Title: LOC100754041 (Coiled-coil-helix-coiled-coil-helix domain-containing protein 2), Cricetulus griseus

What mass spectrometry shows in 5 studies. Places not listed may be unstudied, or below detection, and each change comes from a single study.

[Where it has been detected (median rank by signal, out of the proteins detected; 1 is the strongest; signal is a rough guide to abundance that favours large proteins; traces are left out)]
* CHO cells: rank 250 of 1100 (1 study)
* CHO-K1GS cells: rank 1000 of 4700 (1 study)
* CHO-K1 cells: rank 960 of 3700 (4 studies, 240 to 1800)

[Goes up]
* concentrated feed (hyperosmolality) vs control medium addition, day 8, in CHO DP-12 cells in fed-batch suspension culture, day 8: 1.6× (n=4)

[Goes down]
* late death phase vs logarithmic phase, in CHO-K1 suspension cells from bioreactor cultures: 4.4× (n=2)
* stationary phase (168 h) vs exponential growth phase (96 h), in non-antibody-producing CHO-K1GS cells grown in shake-flask culture: 4.8× (n=4)